## HEAT repeat containing 6 (HEATR6) in Chlorocebus sabaeus

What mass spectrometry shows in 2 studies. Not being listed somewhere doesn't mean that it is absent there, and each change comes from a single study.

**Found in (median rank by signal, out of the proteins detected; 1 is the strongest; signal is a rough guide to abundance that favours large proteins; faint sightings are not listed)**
• Vero E6 cells (Chlorocebus sabaeus with Severe acute respiratory syndrome coronavirus 2)  rank 4000 of 6100 (1 study)
• COS-7 cells  rank 4700 of 7900 (1 study)
• Vero E6 cells  rank 4200 of 6100 (1 study)